Title: Homo sapiens SEP15 (15 kDa selenoprotein)

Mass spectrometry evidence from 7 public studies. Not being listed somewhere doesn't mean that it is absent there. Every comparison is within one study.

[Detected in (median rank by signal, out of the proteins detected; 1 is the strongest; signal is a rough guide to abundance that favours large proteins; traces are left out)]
- Hs 578T cells [rank 2000 of 5800 (1 study)]
- MDA-MB-468 cells [rank 2600 of 6700 (1 study)]
- breast tumor [rank 2700 of 6700 (1 study)]
- proximal tubular epithelial cells [rank 2700 of 6400 (1 study)]
- BT-20 cells [rank 3800 of 8100 (1 study)]
- MCF7 cells [rank 4800 of 8600 (1 study)]
- ARPE-19 cells [rank 4900 of 8300 (1 study)]
- prefrontal cortex [rank 5400 of 8500 (1 study)]

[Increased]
- E326K GCase overexpression vs empty vector, in human Flp-In T-REx HEK293 cells inducibly expressing V5-FLAG-tagged GCase or empty vector: 1.3× (n=2)